Leaf proteome of Oryza sativa cv. Nipponbare rice infested with the leaf mite Schizotetranychus oryzae [1-255 of 510]

Schizotetranychus oryzae is a spider mite that feeds on rice leaves and causes chlorosis and yield loss. Greenhouse-grown Nipponbare plants at the vegetative stage were infested by placing them next to heavily infested plants, and leaves were sampled early in the infestation. The authors describe Nipponbare as tolerant to this mite. Proteins were measured by label-free data-independent mass spectrometry.

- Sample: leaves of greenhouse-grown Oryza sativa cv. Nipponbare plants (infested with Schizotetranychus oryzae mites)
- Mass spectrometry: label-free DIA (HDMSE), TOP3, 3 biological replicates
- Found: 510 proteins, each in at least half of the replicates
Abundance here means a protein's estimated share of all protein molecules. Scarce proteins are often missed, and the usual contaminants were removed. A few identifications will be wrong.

- rbcL – Ribulose bisphosphate carboxylase large chain [36000 ppm]
- RBCS – Ribulose bisphosphate carboxylase small chain [25000 ppm]
- RCA – Ribulose bisphosphate carboxylase/oxygenase activase, chloroplastic [24000 ppm]
- Os01g0501800 – Os01g0501800 protein [22000 ppm]
- Os01g0899425 – Os01g0899425 protein [19000 ppm]
- atpB – ATP synthase subunit beta, chloroplastic [16000 ppm]
- Os09g0537700 – Drought-induced S-like ribonuclease [16000 ppm]
- Os01g0639900 – Carbonic anhydrase [15000 ppm]
- Os07g0544800 – Oxygen-evolving enhancer protein 3, chloroplastic [14000 ppm]
- ADI1 – Ferredoxin-1, chloroplastic [13000 ppm]
- Os08g0560900 – Chloroplast photosystem I reaction center subunit II-like protein [12000 ppm]
- Os04g0459500 – Glyceraldehyde-3-phosphate dehydrogenase [12000 ppm]
- JAC1 – Dirigent protein [11000 ppm]
- Os06g0133800 – Os06g0133800 protein [11000 ppm]
- Os07g0141400 – Os07g0141400 protein [11000 ppm]
- Os02g0121300 – Peptidyl-prolyl cis-trans isomerase [9900 ppm]
- BAS1 – 2-Cys peroxiredoxin BAS1, chloroplastic [9300 ppm]
- Os05g0496200 – Phosphoglycerate kinase [9200 ppm]
- ALDP – Fructose-bisphosphate aldolase, chloroplastic [8800 ppm]
- GLN2 – Glutamine synthetase, chloroplastic [8800 ppm]
- Os02g0197600 – Chlorophyll a-b binding protein, chloroplastic [8600 ppm]
- OJ1528D07.7 – Glyceraldehyde-3-phosphate dehydrogenase [8400 ppm]
- petC – Cytochrome b6-f complex iron-sulfur subunit, chloroplastic [8200 ppm]
- LOC_Os11g13890 – Chlorophyll a-b binding protein, chloroplastic [7500 ppm]
- GAPC1 – Glyceraldehyde-3-phosphate dehydrogenase 1, cytosolic [7300 ppm]
- LOC_Os12g38170 – Os12g0569500 protein [7000 ppm]
- Os02g0698000 – Phosphoribulokinase [6900 ppm]
- CAB1R – Chlorophyll a-b binding protein 1, chloroplastic [6600 ppm]
- APX1 – L-ascorbate peroxidase 1, cytosolic [6500 ppm]
- GER5 – Germin-like protein 8-14 [6400 ppm]
- SODCP – Superoxide dismutase [Cu-Zn], chloroplastic [6300 ppm]
- Os02g0634500 – ATP-dependent Clp protease proteolytic subunit [6300 ppm]
- Os02g0595700 – Elongation factor Tu [6300 ppm]
- GLYI-11 – Lactoylglutathione lyase [6200 ppm]
- Os04g0457000 – Chlorophyll a-b binding protein, chloroplastic [6200 ppm]
- atpA – ATP synthase subunit alpha, chloroplastic [6200 ppm]
- Os10g0478200 – Malate dehydrogenase, cytoplasmic [6100 ppm]
- dip3 – DIP3 [5900 ppm]
- Os07g0500300 – Chitinase III-like protein [5800 ppm]
- Os07g0176900 – Os07g0176900 protein [5700 ppm]
- REFA1 – Elongation factor 1-alpha [5500 ppm]
- LOC_Os03g52840 – Serine hydroxymethyltransferase [5300 ppm]
- Os01g0978100 – Cysteine synthase [5100 ppm]
- GDCSH – Glycine cleavage system H protein, mitochondrial [5100 ppm]
- NDKR – Nucleoside diphosphate kinase 1 [5100 ppm]
- Os05g0103200 – Peptidyl-prolyl cis-trans isomerase [5000 ppm]
- TPI – Triosephosphate isomerase, cytosolic [4900 ppm]
- Os04g0234600 – Os04g0234600 protein [4900 ppm]
- psbH – Photosystem II reaction center protein H [4700 ppm]
- Os01g0962700 – Peroxidase [4700 ppm]
- CATA – Catalase isozyme A [4600 ppm]
- CATC – Catalase isozyme C [4600 ppm]
- POX22.3 – Peroxidase 22.3 [4500 ppm]
- SAM1 – S-adenosylmethionine synthase 1 [4400 ppm]
- Os01g0600900 – Chlorophyll a-b binding protein, chloroplastic [4400 ppm]
- psaC – Photosystem I iron-sulfur center [4400 ppm]
- LFNR1 – Ferredoxin--NADP reductase, leaf isozyme 1, chloroplastic [4100 ppm]
- psbE – Cytochrome b559 subunit alpha [4100 ppm]
- Os03g0267300 – Fructose-1,6-bisphosphatase, chloroplastic [4000 ppm]
- GAPC2 – Glyceraldehyde-3-phosphate dehydrogenase 2, cytosolic [4000 ppm]
- RCABP89 – Chlorophyll a-b binding protein, chloroplastic [3900 ppm]
- PRXIIE-2 – Peroxiredoxin-2E-2, chloroplastic [3800 ppm]
- Os04g0623800 – Aminomethyltransferase [3800 ppm]
- LOC_Os12g43600 – Glycine-rich RNA-binding protein GRP1A, putative, expressed [3800 ppm]
- Os07g0562700 – Chlorophyll a-b binding protein, chloroplastic [3700 ppm]
- LOC_Os12g08770 – Os12g0189400 protein [3600 ppm]
- Os11g0455500 – Adenosylhomocysteinase [3600 ppm]
- Os05g0574400 – Malate dehydrogenase [3600 ppm]
- COMT – Flavone 3'-O-methyltransferase 1 [3600 ppm]
- ENO1 – Enolase [3500 ppm]
- Os09g0535000 – Os09g0535000 protein [3500 ppm]
- UGP – UTP--glucose-1-phosphate uridylyltransferase [3400 ppm]
- Os08g0379400 – Os08g0379400 protein [3400 ppm]
- Os08g0242700 – ACT domain-containing protein DS12, chloroplastic [3400 ppm]
- Os08g0502700 – Os08g0502700 protein [3300 ppm]
- Os04g0688100 – Peroxidase [3300 ppm]
- Os06g0608700 – Fructose-bisphosphate aldolase [3300 ppm]
- Os07g0148900 – Os07g0148900 protein [3300 ppm]
- LOC_Os03g56280 – Malate dehydrogenase [3300 ppm]
- GF14F – 14-3-3-like protein GF14-F [3200 ppm]
- Os08g0435900 – Chlorophyll a-b binding protein, chloroplastic [3200 ppm]
- Os04g0490800 – OSJNBa0076N16.12 protein [3200 ppm]
- APX2 – L-ascorbate peroxidase 2, cytosolic [3200 ppm]
- Os06g0668200 – Phosphoglycerate kinase [3200 ppm]
- Os06g0196300 – Peroxiredoxin Q, chloroplastic [3200 ppm]
- Os09g0565200 – Os09g0565200 protein [3100 ppm]
- LOC_Os12g23180 – Os12g0420200 protein [3000 ppm]
- VDAC2 – Mitochondrial outer membrane protein porin 2 [3000 ppm]
- GLO1 – Glycolate oxidase 1 [3000 ppm]
- prx65 – Peroxidase [3000 ppm]
- LOC_Os03g17070 – ATP synthase B chain, chloroplast, putative, expressed [2900 ppm]
- R40G2 – Ricin B-like lectin R40G2 [2900 ppm]
- Os07g0577600 – Chlorophyll a-b binding protein, chloroplastic [2800 ppm]
- RPE – Ribulose-phosphate 3-epimerase, chloroplastic [2800 ppm]
- Os02g0169300 – Phosphoglycerate kinase [2800 ppm]
- Os12g0628600 – Thaumatin-like protein [2800 ppm]
- ARF – ADP-ribosylation factor 2 [2700 ppm]
- PRXIIC – Peroxiredoxin-2C [2700 ppm]
- atpE – ATP synthase epsilon chain, chloroplastic [2700 ppm]
- RCABP69 – Chlorophyll a-b binding protein, chloroplastic [2600 ppm]
- Act – Actin [2600 ppm]
- TRXM – Thioredoxin M5, chloroplastic [2600 ppm]
- SAM2 – S-adenosylmethionine synthase 2 [2600 ppm]
- FBA3 – Fructose-bisphosphate aldolase 3, cytoplasmic [2600 ppm]
- Os02g0625500 – Os02g0625500 protein [2500 ppm]
- prx16 – Peroxidase [2500 ppm]
- DHAR1 – Probable glutathione S-transferase DHAR1, cytosolic [2500 ppm]
- Os12g0244100 – Os12g0244100 protein [2500 ppm]
- LFNR2 – Ferredoxin--NADP reductase, leaf isozyme 2, chloroplastic [2500 ppm]
- P0047B08.9 – Malate dehydrogenase [2400 ppm]
- RACK1A – Small ribosomal subunit protein RACK1z [2400 ppm]
- PSAH – Photosystem I reaction center subunit VI, chloroplastic [2400 ppm]
- LOC_Os12g03070 – FHA domain containing protein, expressed [2400 ppm]
- RPS27AA – Ubiquitin-ribosomal protein eS31z fusion protein [2400 ppm]
- Os01g0123900 – Os01g0123900 protein [2400 ppm]
- FRK1 – Fructokinase-1 [2300 ppm]
- Os07g0662500 – Elongation factor 1-beta [2300 ppm]
- GLU – Ferredoxin-dependent glutamate synthase, chloroplastic [2300 ppm]
- Os07g0108300 – Os07g0108300 protein [2300 ppm]
- Os07g0129300 – Os07g0129300 protein [2300 ppm]
- THI1 – Thiamine thiazole synthase, chloroplastic [2300 ppm]
- SODCC1 – Superoxide dismutase [Cu-Zn] 1 [2300 ppm]
- LOC_Os03g52690 – CBS domain containing protein, expressed [2200 ppm]
- Os04g0688500 – Peroxidase [2200 ppm]
- UAM1 – UDP-arabinopyranose mutase 1 [2200 ppm]
- Os09g0538000 – Os09g0538000 protein [2100 ppm]
- Os04g0650000 – Oryzain alpha chain [2100 ppm]
- Os04g0456700 – OSJNBa0006M15.20 protein [2100 ppm]
- HSP81-2 – Heat shock protein 81-2 [2100 ppm]
- LOC_Os12g37260 – Lipoxygenase [2100 ppm]
- Os01g0784800 – Os01g0784800 protein [2100 ppm]
- LOC_Os03g56670 – Os03g0778100 protein [2000 ppm]
- Aldh2b – Aldehyde dehydrogenase ALDH2b [2000 ppm]
- SUS1 – Sucrose synthase 1 [2000 ppm]
- UXS-3 – Os03g0278000 protein [2000 ppm]
- LOC_Os03g21560 – Os03g0333400 protein [1900 ppm]
- LOC_Os03g04220 – Glutathione S-transferase, N-terminal domain containing protein, expressed [1900 ppm]
- PETE – Plastocyanin, chloroplastic [1900 ppm]
- GLO5 – Glycolate oxidase 5 [1800 ppm]
- FRK2 – Fructokinase-2 [1800 ppm]
- LOC_Os12g17910 – 60 kDa chaperonin alpha subunit [1800 ppm]
- Os12g0624000 – 5-methyltetrahydropteroyltriglutamate--homocysteine methyltransferase 2 [1800 ppm]
- Os07g0570700 – Ribosome-recycling factor, chloroplastic [1800 ppm]
- PAL – Phenylalanine ammonia-lyase [1800 ppm]
- Os06g0114000 – Os06g0114000 protein [1700 ppm]
- GF14C – 14-3-3-like protein GF14-C [1700 ppm]
- Os08g0557100 – Os08g0557100 protein [1700 ppm]
- Os01g0926300 – Os01g0926300 protein [1700 ppm]
- LOC_Os03g08440 – 40S ribosomal protein SA [1700 ppm]
- LOC_Os11g42550 – Dirigent protein [1600 ppm]
- Os07g0513000 – Os07g0513000 protein [1600 ppm]
- ROMT-15 – Tricin synthase 1 [1600 ppm]
- Os12g0623900 – 5-methyltetrahydropteroyltriglutamate--homocysteine methyltransferase 1 [1600 ppm]
- GSTF2 – Probable glutathione S-transferase GSTF2 [1600 ppm]
- LOC_Os10g41410 – Nucleoside diphosphate kinase [1600 ppm]
- MSRA4 – Peptide methionine sulfoxide reductase A4, chloroplastic [1600 ppm]
- Os01g0817700 – Os01g0817700 protein [1600 ppm]
- Os01g0964133 – Os01g0964133 protein [1600 ppm]
- Os06g0611900 – Os06g0611900 protein [1600 ppm]
- 60SP0 – Large ribosomal subunit protein uL10 [1600 ppm]
- Os02g0797500 – Aspartate aminotransferase [1500 ppm]
- IPP – Soluble inorganic pyrophosphatase [1500 ppm]
- TCTP – Translationally-controlled tumor protein homolog [1500 ppm]
- Os08g0440800 – Glyceraldehyde-3-phosphate dehydrogenase [1500 ppm]
- petA – Cytochrome f [1500 ppm]
- Os08g0366000 – Os08g0366000 protein [1500 ppm]
- Os09g0467200 – Os09g0467200 protein [1400 ppm]
- PSBS1 – Photosystem II 22 kDa protein 1, chloroplastic [1400 ppm]
- FBA1 – Fructose-bisphosphate aldolase 1, cytoplasmic [1400 ppm]
- TRXH – Thioredoxin H1 [1400 ppm]
- LOC_Os03g04240 – Glutathione S-transferase GSTF15 [1400 ppm]
- Os02g0768600 – Os02g0768600 protein [1400 ppm]
- RCS1 – Cysteine synthase [1400 ppm]
- Os09g0279500 – Os09g0279500 protein [1400 ppm]
- LOC_Os03g36750 – HAD-superfamily hydrolase, subfamily IA, variant 3 containing protein, expressed [1400 ppm]
- Os05g0508500 – Thioredoxin [1400 ppm]
- LOC_Os03g50480 – Os03g0712700 protein [1400 ppm]
- Os02g0328300 – Os02g0328300 protein [1400 ppm]
- Os01g0723400 – Malic enzyme [1400 ppm]
- Os06g0486800 – Formate dehydrogenase 1, mitochondrial [1400 ppm]
- Os06g0196900 – Chaperonin [1400 ppm]
- LOC_Os03g14450 – Enolase 2, putative, expressed [1300 ppm]
- Os05g0303000 – Os05g0303000 protein [1300 ppm]
- OSJNBa0049B20.25 – Os01g0249200 protein [1300 ppm]
- LOC_Os11g42500 – Dirigent protein [1300 ppm]
- G6PGH1 – 6-phosphogluconate dehydrogenase, decarboxylating 1 [1300 ppm]
- GRC2 – Glutathione reductase, cytosolic [1300 ppm]
- FTSH2 – ATP-dependent zinc metalloprotease FTSH 2, chloroplastic [1300 ppm]
- GLN1-1 – Glutamine synthetase cytosolic isozyme 1-1 [1300 ppm]
- Os07g0609000 – Os07g0609000 protein [1300 ppm]
- Os08g0382400 – Os08g0382400 protein [1200 ppm]
- CHI – Chalcone--flavanone isomerase [1200 ppm]
- CEBIP – Chitin elicitor-binding protein [1200 ppm]
- Os01g0720500 – Chlorophyll a-b binding protein, chloroplastic [1200 ppm]
- Os02g0519900 – Elongation factor 2 [1200 ppm]
- CGTb – Glycosyltransferase [1200 ppm]
- Os08g0231400 – Germin-like protein 8-12 [1200 ppm]
- Os01g0654500 – Isocitrate dehydrogenase [1200 ppm]
- APX8 – Probable L-ascorbate peroxidase 8, chloroplastic [1100 ppm]
- LOC_Os12g38000 – 60S ribosomal protein L2 [1100 ppm]
- Os05g0110300 – Os05g0110300 protein [1100 ppm]
- Os01g0210500 – Os01g0210500 protein [1100 ppm]
- Os11g0199200 – Protein disulfide-isomerase [1100 ppm]
- Os02g0794700 – Leucine aminopeptidase 2, chloroplastic [1100 ppm]
- Os07g0188800 – Methylmalonate semi-aldehyde dehydrogenase [1100 ppm]
- Os11g0455800 – Serine hydroxymethyltransferase [1100 ppm]
- Os07g0180900 – Os07g0180900 protein [1100 ppm]
- V-ATPase B – Os06g0568200 protein [1100 ppm]
- LOC_Os03g02780 – Histone H4 [1100 ppm]
- Os09g0481200 – Os09g0481200 protein [1100 ppm]
- Os06g0152100 – Profilin LP04 [1100 ppm]
- GST – Glutathione S-transferase [1100 ppm]
- RAN2 – GTP-binding nuclear protein Ran-2 [1100 ppm]
- Os07g0614500 – Elongation factor 1-delta 1 [1100 ppm]
- GME-1 – GDP-mannose 3,5-epimerase 1 [1100 ppm]
- Os01g0233000 – Salt stress root protein RS1 [1100 ppm]
- Os05g0573700 – Ketol-acid reductoisomerase, chloroplastic [1100 ppm]
- SUS2 – Sucrose synthase 2 [1100 ppm]
- TUBA – Tubulin alpha-2 chain [1000 ppm]
- Os04g0386600 – OSJNBa0044M19.9 protein [1000 ppm]
- Os09g0438700 – Chaperonin [1000 ppm]
- Os06g0119600 – Os06g0119600 protein [1000 ppm]
- Os02g0101500 – Os02g0101500 protein [1000 ppm]
- LOC_Os03g53800 – Glycosyl hydrolase family 3 N terminal domain containing protein, expressed [1000 ppm]
- PDX12 – Probable pyridoxal 5'-phosphate synthase subunit PDX1.2 [1000 ppm]
- PPDK1 – Pyruvate, phosphate dikinase 1, chloroplastic [990 ppm]
- Os08g0504500 – Os08g0504500 protein [990 ppm]
- CSP2 – Cold shock domain protein 2 [990 ppm]
- Os05g0116000 – Os05g0116000 protein [980 ppm]
- Os02g0662100 – Os02g0662100 protein [980 ppm]
- Os02g0612900 – Os02g0612900 protein [970 ppm]
- CFBP1 – Fructose-1,6-bisphosphatase, cytosolic [960 ppm]
- LOC_Os10g38700 – Glutathione S-transferase GSTU6, putative, expressed [960 ppm]
- Os02g0750100 – Os02g0750100 protein [950 ppm]
- Os03g0399800 – Os03g0399800 protein [950 ppm]
- Os01g0531500 – Os01g0531500 protein [940 ppm]
- Os03g0693900 – Germin-like protein 3-5 [940 ppm]
- Os03g0315800 – Os03g0315800 protein [930 ppm]
- Os08g0562100 – Os08g0562100 protein [930 ppm]
- LOC_Os03g27260 – 40S ribosomal protein S6 [920 ppm]
- SODCC2 – Superoxide dismutase [Cu-Zn] 2 [920 ppm]
- SODA – Superoxide dismutase [Mn], mitochondrial [910 ppm]
- Os06g0118700 – Os06g0118700 protein [900 ppm]
- Os05g0291700 – Os05g0291700 protein [900 ppm]
- RPS8 – Small ribosomal subunit protein eS8 [890 ppm]
- Os08g0266300 – Os08g0266300 protein [880 ppm]
- 24K23.14 – DUF26-like protein [880 ppm]
- Os04g0613600 – Os04g0613600 protein [880 ppm]
- Os04g0602100 – Os04g0602100 protein [880 ppm]
- R40C1 – Ricin B-like lectin R40C1 [860 ppm]
- SDH1 – Succinate dehydrogenase [ubiquinone] flavoprotein subunit, mitochondrial [860 ppm]
- psbA – Photosystem II protein D1 [850 ppm]
- Os11g0148500 – Pyruvate kinase 1, cytosolic [850 ppm]
- ACT1 – Actin-1 [850 ppm]
- CHLI – Magnesium-chelatase subunit ChlI, chloroplastic [840 ppm]

Photosynthetic proteins such as Rubisco, Rubisco activase and carbonic anhydrase still dominate. A drought-induced S-like ribonuclease and the dirigent protein JAC1, a jasmonate-inducible lectin, rank among the more abundant proteins. Defense-related proteins including a chitinase III-like protein, peroxidases and phenylalanine ammonia-lyase are also detected.